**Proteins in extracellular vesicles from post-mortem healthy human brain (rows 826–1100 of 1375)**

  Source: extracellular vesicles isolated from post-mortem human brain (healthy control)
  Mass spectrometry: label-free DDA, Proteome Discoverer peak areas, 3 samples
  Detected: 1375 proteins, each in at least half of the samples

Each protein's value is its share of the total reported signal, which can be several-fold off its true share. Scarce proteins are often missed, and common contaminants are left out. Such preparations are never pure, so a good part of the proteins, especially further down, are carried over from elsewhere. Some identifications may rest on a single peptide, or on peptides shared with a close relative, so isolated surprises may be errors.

rank,gene,protein,share (ppm),found in,known location
826,DNAJA2,DnaJ homolog subfamily A member 2,89,3/3,membrane
827,PEA15,Astrocytic phosphoprotein PEA-15,89,3/3,cytoplasm
828,SH3BGRL2,SH3 domain-binding glutamic acid-rich-like protein 2,89,3/3,nucleus
829,GPD1L,Glycerol-3-phosphate dehydrogenase 1-like protein,88,3/3,cytoplasm
830,GET3,ATPase GET3,87,2/3,cytoplasm and endoplasmic reticulum
831,NAGK,N-acetyl-D-glucosamine kinase,86,2/3,
832,UBXN6,UBX domain-containing protein 6,86,3/3,cytoplasm and cytosol
833,CORO1C,Coronin-1C,86,3/3,cell membrane and cell projection
834,HINT1,Adenosine 5'-monophosphoramidase HINT1,86,2/3,cytoplasm and nucleus
835,RLBP1,Retinaldehyde-binding protein 1,86,3/3,cytoplasm
836,CRKL,Crk-like protein,86,2/3,
837,SYT3,Synaptotagmin-3,85,3/3,cell membrane and cytoplasmic vesicle
838,NUDT3,Diphosphoinositol polyphosphate phosphohydrolase 1,84,2/3,cytoplasm and nucleus
839,ARHGDIB,Rho GDP-dissociation inhibitor 2,84,3/3,cytoplasm and cytosol
840,MFSD6,Major facilitator superfamily domain-containing protein 6,84,2/3,membrane
841,CAB39,Calcium-binding protein 39,84,3/3,cytoplasm
842,MTAP,S-methyl-5'-thioadenosine phosphorylase,84,3/3,cytoplasm and nucleus
843,FIS1,Mitochondrial fission 1 protein,83,3/3,mitochondrion and peroxisome
844,WDR7,WD repeat-containing protein 7,83,3/3,
845,NUDC,Nuclear migration protein nudC,83,2/3,cytoplasm and cytoskeleton
846,HNRNPC,Heterogeneous nuclear ribonucleoproteins C1/C2,83,3/3,nucleus
847,CTNND1,Catenin delta-1,83,3/3,cell junction and adherens junction
848,PURA,Transcriptional activator protein Pur-alpha,82,3/3,nucleus
849,PTGR1,Prostaglandin reductase 1,82,3/3,cytoplasm
850,INPP4A,Inositol polyphosphate-4-phosphatase type I A,82,2/3,early endosome membrane and recycling endosome membrane
851,EFR3B,Protein EFR3 homolog B,82,3/3,cell membrane and cytoplasm
852,PRUNE2,Protein prune homolog 2,82,2/3,cytoplasm
853,GNG4,Guanine nucleotide-binding protein G(I)/G(S)/G(O) subunit gamma-4,81,2/3,cell membrane
854,PPP3R1,Calcineurin subunit B type 1,81,3/3,cytoplasm and cytosol
855,FAM171B,Protein FAM171B,81,3/3,cytoplasmic granule and membrane
856,VTA1,Vacuolar protein sorting-associated protein VTA1 homolog,81,3/3,cytoplasm and endosome membrane
857,PRMT8,Protein arginine N-methyltransferase 8,81,2/3,cell membrane
858,CASK,Peripheral plasma membrane protein CASK,80,3/3,nucleus and cytoplasm
859,LLGL1,Lethal(2) giant larvae protein homolog 1,80,2/3,early endosome membrane and Golgi
860,ECHS1,"Enoyl-CoA hydratase, mitochondrial",80,3/3,mitochondrion
861,NPM1,Nucleophosmin,80,2/3,nucleus and nucleolus
862,AXL,Tyrosine-protein kinase receptor UFO,80,2/3,cell membrane
863,MIF,Macrophage migration inhibitory factor,79,2/3,secreted and cytoplasm
864,REEP2,Receptor expression-enhancing protein 2,79,3/3,membrane
865,PSMB7,Proteasome subunit beta type-7,79,3/3,cytoplasm and nucleus
866,GRIA3,Glutamate receptor 3,79,3/3,cell membrane and postsynaptic cell membrane
867,GNB3,Guanine nucleotide-binding protein G(I)/G(S)/G(T) subunit beta-3,79,3/3,
868,IPO5,Importin-5,79,3/3,cytoplasm and nucleus
869,CMPK1,UMP-CMP kinase,78,3/3,nucleus and cytoplasm
870,DYNC1I1,Cytoplasmic dynein 1 intermediate chain 1,78,3/3,cytoplasm and chromosome
871,DAG1,Dystroglycan 1,78,2/3,secreted and extracellular space
872,NIT2,Omega-amidase NIT2,77,3/3,cytoplasm
873,ULK3,Serine/threonine-protein kinase ULK3,77,2/3,cytoplasm
874,NME2P1,Putative nucleoside diphosphate kinase,77,2/3,
875,FMN2,Formin-2,77,3/3,cytoplasm and cytoskeleton
876,RIDA,2-iminobutanoate/2-iminopropanoate deaminase,77,2/3,cytoplasm and nucleus
877,RGS7BP,Regulator of G-protein signaling 7-binding protein,77,3/3,nucleus and cytoplasm
878,FERMT2,Fermitin family homolog 2,76,3/3,cytoplasm and cell cortex
879,WASF3,Actin-binding protein WASF3,76,3/3,cytoplasm and cytoskeleton
880,TLN1,Talin-1,76,3/3,cell projection and ruffle membrane
881,TSPAN14,Tetraspanin-14,76,2/3,cell membrane
882,ITGA6,Integrin alpha-6,76,3/3,cell membrane
883,PTPRF,Receptor-type tyrosine-protein phosphatase F,76,3/3,membrane
884,PLCXD3,PI-PLC X domain-containing protein 3,75,3/3,cytoplasm
885,P2RY12,P2Y purinoceptor 12,75,3/3,cell membrane
886,CUL1,Cullin-1,75,2/3,
887,TMEM178B,Transmembrane protein 178B,74,2/3,membrane
888,PTPRZ1,Receptor-type tyrosine-protein phosphatase zeta,74,2/3,cell membrane and secreted
889,HADHA,"Trifunctional enzyme subunit alpha, mitochondrial",74,3/3,mitochondrion
890,SERPINA3,Alpha-1-antichymotrypsin,74,3/3,secreted
891,UBE2O,(E3-independent) E2 ubiquitin-conjugating enzyme,74,3/3,cytoplasm and nucleus
892,ATP5F1B,"ATP synthase F(1) complex subunit beta, mitochondrial",74,3/3,mitochondrion
893,ATCAY,Caytaxin,74,3/3,cell projection and axon
894,ACTR10,Actin-related protein 10,73,2/3,cytoplasm and cytoskeleton
895,FARP1,"FERM, ARHGEF and pleckstrin domain-containing protein 1",73,3/3,cell membrane and synapse
896,GYS1,"Glycogen [starch] synthase, muscle",72,2/3,
897,DBNL,Drebrin-like protein,72,3/3,cytoplasm and cytoskeleton
898,VBP1,Prefoldin subunit 3,72,2/3,cytoplasm and nucleus
899,DMXL2,DmX-like protein 2,72,3/3,cytoplasmic vesicle and secretory vesicle
900,ENTPD2,Ectonucleoside triphosphate diphosphohydrolase 2,72,3/3,cell membrane and endoplasmic reticulum
901,XRCC5,X-ray repair cross-complementing protein 5,71,3/3,nucleus and nucleolus
902,PDE1A,"Dual specificity calcium/calmodulin-dependent 3',5'-cyclic nucleotide phosphodiesterase 1A",71,3/3,
903,CARS1,"Cysteine--tRNA ligase, cytoplasmic",71,3/3,cytoplasm
904,HARS1,"Histidine--tRNA ligase, cytoplasmic",71,3/3,cytoplasm
905,CDH2,Cadherin-2,71,2/3,cell membrane and sarcolemma
906,TXNRD1,"Thioredoxin reductase 1, cytoplasmic",71,3/3,cytoplasm and nucleus
907,SH3GLB2,Endophilin-B2,71,3/3,cytoplasm
908,MGST3,"Glutathione S-transferase 3, mitochondrial",71,2/3,mitochondrion
909,DIP2B,Disco-interacting protein 2 homolog B,70,3/3,cell projection and dendrite
910,SLC15A2,Solute carrier family 15 member 2,70,3/3,apical cell membrane and cytoplasmic vesicle
911,PLXNC1,Plexin-C1,70,3/3,membrane
912,PCYT2,Ethanolamine-phosphate cytidylyltransferase,70,3/3,
913,NAP1L4,Nucleosome assembly protein 1-like 4,70,3/3,nucleus and cytoplasm
914,YARS1,"Tyrosine--tRNA ligase, cytoplasmic",70,3/3,cytoplasm and nucleus
915,KCTD8,BTB/POZ domain-containing protein KCTD8,70,3/3,presynaptic cell membrane and postsynaptic cell membrane
916,MPI,Mannose-6-phosphate isomerase,69,3/3,cytoplasm
917,CAB39L,Calcium-binding protein 39-like,69,3/3,
918,PI4KA,Phosphatidylinositol 4-kinase alpha,69,3/3,cytoplasm and cell membrane
919,CPLX2,Complexin-2,67,3/3,cytoplasm and cytosol
920,MTHFD1,"C-1-tetrahydrofolate synthase, cytoplasmic",67,3/3,cytoplasm
921,TBC1D24,TBC1 domain family member 24,67,3/3,cell membrane and cytoplasm
922,WDR37,WD repeat-containing protein 37,67,2/3,cytoplasm and nucleus
923,TARS1,"Threonine--tRNA ligase 1, cytoplasmic",66,2/3,cytoplasm
924,PRRT3,Proline-rich transmembrane protein 3,66,2/3,membrane
925,ARF6,ADP-ribosylation factor 6,66,3/3,cytoplasm and cytosol
926,SLC24A2,Sodium/potassium/calcium exchanger 2,66,3/3,cell membrane
927,SERINC1,Serine incorporator 1,66,2/3,endoplasmic reticulum
928,MYH14,Myosin-14,66,3/3,
929,RTN3,Reticulon-3,65,3/3,endoplasmic reticulum and Golgi
930,GPS1,COP9 signalosome complex subunit 1,65,2/3,cytoplasm and nucleus
931,CPA4,Carboxypeptidase A4,65,3/3,secreted
932,ADCYAP1R1,Pituitary adenylate cyclase-activating polypeptide type I receptor,64,3/3,cell membrane
933,NAP1L1,Nucleosome assembly protein 1-like 1,64,2/3,nucleus and melanosome
934,XPNPEP1,Xaa-Pro aminopeptidase 1,64,3/3,cytoplasm and cytosol
935,SLC8A1,Sodium/calcium exchanger 1,64,2/3,cell membrane
936,AGL,Glycogen debranching enzyme,64,3/3,cytoplasm
937,PRPSAP2,Phosphoribosyl pyrophosphate synthase-associated protein 2,64,3/3,
938,MPP2,MAGUK p55 subfamily member 2,64,3/3,cytoplasm and cytoskeleton
939,CACNA2D2,Voltage-dependent calcium channel subunit alpha-2/delta-2,63,3/3,membrane
940,TSNAX,Translin-associated protein X,63,3/3,cytoplasm and perinuclear region
941,DIRAS1,GTP-binding protein Di-Ras1,63,2/3,cell membrane
942,PLSCR3,Phospholipid scramblase 3,63,3/3,mitochondrion and nucleus
943,RNH1,Ribonuclease inhibitor,63,3/3,cytoplasm and nucleus
944,FKBP2,Peptidyl-prolyl cis-trans isomerase FKBP2,62,2/3,endoplasmic reticulum
945,KDSR,3-ketodihydrosphingosine reductase,62,3/3,endoplasmic reticulum
946,NRCAM,Neuronal cell adhesion molecule,62,3/3,cell membrane and cell projection
947,PGM2,Phosphopentomutase,62,3/3,cytoplasm and cytosol
948,VDAC2,Non-selective voltage-gated ion channel VDAC2,62,2/3,mitochondrion and membrane
949,ACSL6,Long-chain-fatty-acid--CoA ligase 6,62,3/3,mitochondrion and peroxisome
950,SRR,Serine racemase,62,2/3,
951,ATG7,Ubiquitin-like modifier-activating enzyme ATG7,62,3/3,cytoplasm and preautophagosomal structure
952,PPME1,Protein phosphatase methylesterase 1,62,3/3,
953,MGLL,Monoglyceride lipase,61,3/3,cytoplasm and cytosol
954,SULT4A1,Sulfotransferase 4A1,61,2/3,cytoplasm
955,BCAT1,"Branched-chain-amino-acid aminotransferase, cytosolic",61,3/3,cytoplasm
956,VPS35L,VPS35 endosomal protein-sorting factor-like,60,2/3,membrane and endosome
957,PABPC1,Polyadenylate-binding protein 1,60,3/3,cytoplasm and stress granule
958,SCCPDH,Saccharopine dehydrogenase-like oxidoreductase,60,3/3,
959,ADGRF5,Adhesion G protein-coupled receptor F5,60,2/3,cell membrane
960,EHD2,EH domain-containing protein 2,59,2/3,cell membrane and membrane
961,ALDH9A1,4-trimethylaminobutyraldehyde dehydrogenase,59,3/3,cytoplasm and cytosol
962,LRRC47,Leucine-rich repeat-containing protein 47,59,3/3,
963,CKAP5,Cytoskeleton-associated protein 5,59,3/3,cytoplasm and cytoskeleton
964,PSMD2,26S proteasome non-ATPase regulatory subunit 2,59,3/3,
965,PGP,Glycerol-3-phosphate phosphatase,59,3/3,
966,SCAI,Protein SCAI,59,3/3,membrane and nucleus
967,NUDT14,Uridine diphosphate glucose pyrophosphatase NUDT14,59,3/3,cytoplasm
968,ESYT2,Extended synaptotagmin-2,59,3/3,cell membrane and endoplasmic reticulum
969,AQP1,Aquaporin-1,59,3/3,cell membrane
970,BLVRA,Biliverdin reductase A,58,3/3,cytoplasm and cytosol
971,SORBS1,Sorbin and SH3 domain-containing protein 1,58,2/3,cell junction and adherens junction
972,KCNA1,Potassium voltage-gated channel subfamily A member 1,58,2/3,cell membrane and membrane
973,ITGAM,Integrin alpha-M,58,3/3,cell membrane and membrane raft
974,SAR1A,Small COPII coat GTPase SAR1A,57,3/3,endoplasmic reticulum and Golgi
975,DNAJB4,DnaJ homolog subfamily B member 4,57,2/3,cytoplasm and cell membrane
976,LGALS1,Galectin-1,57,2/3,secreted and extracellular space
977,GGT7,Glutathione hydrolase 7,57,3/3,membrane
978,DLG2,Disks large homolog 2,57,2/3,cell membrane and postsynaptic density
979,DYNLL2,"Dynein light chain 2, cytoplasmic",57,2/3,cytoplasm and cytoskeleton
980,SRGAP2B,SLIT-ROBO Rho GTPase-activating protein 2B,57,2/3,
981,AP1G1,AP-1 complex subunit gamma-1,56,3/3,Golgi and cytoplasmic vesicle
982,ADGRL3,Adhesion G protein-coupled receptor L3,56,3/3,cell membrane and postsynaptic cell membrane
983,GABRG1,Gamma-aminobutyric acid receptor subunit gamma-1,56,3/3,postsynaptic cell membrane and cell membrane
984,USP7,Ubiquitin carboxyl-terminal hydrolase 7,56,3/3,nucleus and cytoplasm
985,ISOC1,Isochorismatase domain-containing protein 1,56,2/3,
986,STMN1,Stathmin,56,2/3,cytoplasm and cytoskeleton
987,MYL12B,Myosin regulatory light chain 12B,56,3/3,
988,RO60,RNA-binding protein RO60,56,2/3,cytoplasm
989,PTPRC,Receptor-type tyrosine-protein phosphatase C,56,2/3,cell membrane and membrane raft
990,NANS,N-acetylneuraminate-9-phosphate synthase,55,2/3,
991,BPNT1,"3'(2'),5'-bisphosphate nucleotidase 1",55,3/3,
992,DNAJA4,DnaJ homolog subfamily A member 4,55,2/3,membrane
993,GRK2,Beta-adrenergic receptor kinase 1,55,2/3,cytoplasm and cell membrane
994,CALR,Calreticulin,55,3/3,endoplasmic reticulum and cytoplasm
995,PDCD6,Programmed cell death protein 6,55,2/3,endoplasmic reticulum and cytoplasmic vesicle
996,DDB1,DNA damage-binding protein 1,55,3/3,cytoplasm and nucleus
997,PREPL,Prolyl endopeptidase-like,55,3/3,cytoplasm and cytosol
998,VPS45,Vacuolar protein sorting-associated protein 45,55,3/3,Golgi and endosome membrane
999,HSP90B1,Endoplasmin,55,3/3,endoplasmic reticulum and sarcoplasmic reticulum lumen
1000,GFUS,GDP-L-fucose synthase,54,2/3,
1001,RUFY3,Protein RUFY3,54,2/3,cytoplasm and endomembrane system
1002,PIP5K1C,Phosphatidylinositol 4-phosphate 5-kinase type-1 gamma,54,3/3,cell membrane and endomembrane system
1003,PAM,Peptidyl-glycine alpha-amidating monooxygenase,54,2/3,cytoplasmic vesicle and secretory vesicle membrane
1004,GSS,Glutathione synthetase,53,2/3,
1005,DNASE1L1,Deoxyribonuclease-1-like 1,53,3/3,endoplasmic reticulum
1006,ALPL,"Alkaline phosphatase, tissue-nonspecific isozyme",53,3/3,cell membrane and extracellular vesicle membrane
1007,PRMT1,Protein arginine N-methyltransferase 1,53,3/3,nucleus and nucleoplasm
1008,NAXD,ATP-dependent (S)-NAD(P)H-hydrate dehydratase,53,3/3,mitochondrion
1009,PPP2R5D,Serine/threonine-protein phosphatase 2A 56 kDa regulatory subunit delta isoform,53,3/3,cytoplasm and nucleus
1010,CP,Ceruloplasmin,53,3/3,secreted
1011,NMT1,Glycylpeptide N-tetradecanoyltransferase 1,53,2/3,cytoplasm and cytosol
1012,SRGAP3,SLIT-ROBO Rho GTPase-activating protein 3,53,3/3,
1013,MAOA,Amine oxidase [flavin-containing] A,53,3/3,mitochondrion
1014,TKFC,Triokinase/FMN cyclase,53,3/3,
1015,CLDND1,Claudin domain-containing protein 1,52,2/3,cell junction and tight junction
1016,RGS20,Regulator of G-protein signaling 20,52,2/3,membrane and nucleus
1017,L1CAM,Neural cell adhesion molecule L1,52,3/3,cell membrane and cell projection
1018,MTCL3,Microtubule cross-linking factor 3,52,3/3,membrane
1019,RPS2,Small ribosomal subunit protein uS5,52,2/3,cytoplasm and nucleus
1020,NDRG3,Protein NDRG3,52,2/3,
1021,LCN2,Neutrophil gelatinase-associated lipocalin,52,2/3,secreted and cytoplasmic granule lumen
1022,WDR48,WD repeat-containing protein 48,52,3/3,nucleus and cytoplasm
1023,ME3,"NADP-dependent malic enzyme, mitochondrial",52,2/3,mitochondrion
1024,PSMA5,Proteasome subunit alpha type-5,51,2/3,cytoplasm and nucleus
1025,ABR,Active breakpoint cluster region-related protein,51,3/3,cell projection and dendritic spine
1026,SUGT1,Protein SGT1 homolog,51,2/3,cytoplasm and nucleus
1027,PPP2R5C,Serine/threonine-protein phosphatase 2A 56 kDa regulatory subunit gamma isoform,51,3/3,nucleus and chromosome
1028,M6PR,Cation-dependent mannose-6-phosphate receptor,51,2/3,lysosome
1029,SLC2A5,"Solute carrier family 2, facilitated glucose transporter member 5",51,2/3,apical cell membrane and cell membrane
1030,PTGES3,Prostaglandin E synthase 3,51,2/3,cytoplasm
1031,GJA1,Gap junction alpha-1 protein,51,2/3,cell membrane and cell junction
1032,FGFR3,Fibroblast growth factor receptor 3,51,2/3,cell membrane and cytoplasmic vesicle
1033,PLCD3,"1-phosphatidylinositol 4,5-bisphosphate phosphodiesterase delta-3",51,3/3,membrane and cytoplasm
1034,AP3M2,AP-3 complex subunit mu-2,50,3/3,Golgi and cytoplasmic vesicle membrane
1035,SRCIN1,SRC kinase signaling inhibitor 1,50,2/3,cytoplasm and cytoskeleton
1036,FLNA,Filamin-A,50,2/3,cytoplasm and cell cortex
1037,KIF21A,Kinesin-like protein KIF21A,50,3/3,cytoplasm and cytoskeleton
1038,CAMKV,CaM kinase-like vesicle-associated protein,50,3/3,cell membrane and cytoplasmic vesicle membrane
1039,FARSB,Phenylalanine--tRNA ligase beta subunit,50,2/3,cytoplasm
1040,OSBPL1A,Oxysterol-binding protein-related protein 1,50,2/3,late endosome
1041,CAPG,Macrophage-capping protein,49,2/3,nucleus and cytoplasm
1042,PRPS1,Ribose-phosphate pyrophosphokinase 1,49,3/3,
1043,PBXIP1,Pre-B-cell leukemia transcription factor-interacting protein 1,49,2/3,cytoplasm and cytoskeleton
1044,GRIA4,Glutamate receptor 4,49,2/3,cell membrane and postsynaptic cell membrane
1045,KATNAL1,Katanin p60 ATPase-containing subunit A-like 1,49,2/3,cytoplasm and cytoskeleton
1046,IGSF1,Immunoglobulin superfamily member 1,48,2/3,membrane and secreted
1047,DDX1,ATP-dependent RNA helicase DDX1,48,3/3,nucleus and cytoplasm
1048,FARSA,Phenylalanine--tRNA ligase alpha subunit,48,2/3,cytoplasm
1049,DNAJA1,DnaJ homolog subfamily A member 1,48,3/3,membrane and cytoplasm
1050,PSMD3,26S proteasome non-ATPase regulatory subunit 3,48,2/3,
1051,GC,Vitamin D-binding protein,48,2/3,secreted
1052,SYN3,Synapsin-3,48,3/3,cytoplasmic vesicle and secretory vesicle
1053,PNP,Purine nucleoside phosphorylase,48,3/3,cytoplasm
1054,PDAP1,28 kDa heat- and acid-stable phosphoprotein,48,2/3,
1055,GGT5,Glutathione hydrolase 5 proenzyme,48,3/3,membrane
1056,PRXL2B,Prostamide/prostaglandin F synthase,47,3/3,cytoplasm and cytosol
1057,CAPN2,Calpain-2 catalytic subunit,47,3/3,cytoplasm and cell membrane
1058,TJP2,Tight junction protein 2,47,2/3,cell junction and adherens junction
1059,PTPRE,Receptor-type tyrosine-protein phosphatase epsilon,47,2/3,cell membrane and cytoplasm
1060,G6PD,Glucose-6-phosphate 1-dehydrogenase,47,2/3,cytoplasm and cytosol
1061,SNX3,Sorting nexin-3,46,3/3,early endosome and cytoplasmic vesicle
1062,GABARAPL2,Gamma-aminobutyric acid receptor-associated protein-like 2,46,2/3,cytoplasmic vesicle and autophagosome
1063,ATP5MF,"ATP synthase F(0) complex subunit f, mitochondrial",46,2/3,mitochondrion
1064,PSMC1,26S proteasome regulatory subunit 4,46,3/3,cytoplasm and nucleus
1065,NECAB1,N-terminal EF-hand calcium-binding protein 1,46,3/3,cytoplasm
1066,GGH,Gamma-glutamyl hydrolase,46,2/3,secreted and extracellular space
1067,LRP1,Prolow-density lipoprotein receptor-related protein 1,46,2/3,cell membrane and membrane
1068,GDAP1,Ganglioside-induced differentiation-associated protein 1,45,2/3,mitochondrion and cytoplasm
1069,WASL,Actin nucleation-promoting factor WASL,45,3/3,cytoplasm and cytoskeleton
1070,HIBCH,"3-hydroxyisobutyryl-CoA hydrolase, mitochondrial",45,2/3,mitochondrion
1071,LAMTOR1,Ragulator complex protein LAMTOR1,45,2/3,lysosome and late endosome membrane
1072,SAR1B,Small COPII coat GTPase SAR1B,45,2/3,endoplasmic reticulum and Golgi
1073,XPO7,Exportin-7,45,2/3,cytoplasm and nucleus
1074,ACSBG1,Long-chain-fatty-acid--CoA ligase ACSBG1,45,2/3,cytoplasm and cytoplasmic vesicle
1075,DNAH12,Dynein axonemal heavy chain 12,45,2/3,cytoplasm and cytoskeleton
1076,SLC7A5,Large neutral amino acids transporter small subunit 1,44,2/3,apical cell membrane and cell membrane
1077,HLA-A,"HLA class I histocompatibility antigen, A alpha chain",44,2/3,cell membrane and endoplasmic reticulum
1078,PTP4A2,Protein tyrosine phosphatase type IVA 2,44,2/3,cell membrane and early endosome
1079,LCP1,Plastin-2,44,3/3,cytoplasm and cytoskeleton
1080,PITHD1,PITH domain-containing protein 1,44,2/3,cytoplasm
1081,INPP1,Inositol polyphosphate 1-phosphatase,44,3/3,
1082,OXCT1,"Succinyl-CoA:3-ketoacid coenzyme A transferase 1, mitochondrial",44,3/3,mitochondrion
1083,GDPD1,Lysophospholipase D GDPD1,44,2/3,cytoplasm and membrane
1084,MFGE8,Lactadherin,44,3/3,membrane and secreted
1085,PHF24,PHD finger protein 24,44,2/3,
1086,GSTT2B,Glutathione S-transferase theta-2B,43,3/3,cytoplasm and cytosol
1087,DCXR,L-xylulose reductase,43,3/3,membrane
1088,MVP,Major vault protein,43,3/3,cytoplasm and nucleus
1089,MYH11,Myosin-11,43,2/3,melanosome
1090,GSR,"Glutathione reductase, mitochondrial",43,2/3,mitochondrion and cytoplasm
1091,COMT,Catechol O-methyltransferase,42,3/3,cytoplasm and cell membrane
1092,CARMIL1,F-actin-uncapping protein LRRC16A,42,3/3,cytoplasm and cytoskeleton
1093,PDIA6,Protein disulfide-isomerase A6,42,3/3,endoplasmic reticulum and cell membrane
1094,PLS3,Plastin-3,42,2/3,cytoplasm
1095,VCL,Vinculin,42,3/3,cell membrane and cell junction
1096,PSMD13,26S proteasome non-ATPase regulatory subunit 13,42,2/3,
1097,PLPP1,Phospholipid phosphatase 1,42,2/3,cell membrane and apical cell membrane
1098,STUB1,E3 ubiquitin-protein ligase CHIP,42,2/3,cytoplasm and nucleus
1099,IDE,Insulin-degrading enzyme,42,2/3,cytoplasm and cytosol
1100,MACF1,"Microtubule-actin cross-linking factor 1, isoforms 1/2/3/4/5",42,3/3,cytoplasm and cytoskeleton